NADH dehydrogenase (ubiquinone) 1 alpha subcomplex, 3, 9kDa (NDUFA3), Equus caballus

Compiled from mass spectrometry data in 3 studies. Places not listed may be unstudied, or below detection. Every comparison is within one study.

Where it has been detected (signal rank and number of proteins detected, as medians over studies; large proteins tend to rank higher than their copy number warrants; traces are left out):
* right ventricle: rank 380 of 4600 (1 study)
* left ventricle: rank 760 of 3600 (2 studies, 340 to 1200)
* right atrium: rank 900 of 3900 (2 studies, 400 to 1400)
* left atrium: rank 1200 of 3100 (3 studies, 640 to 1300)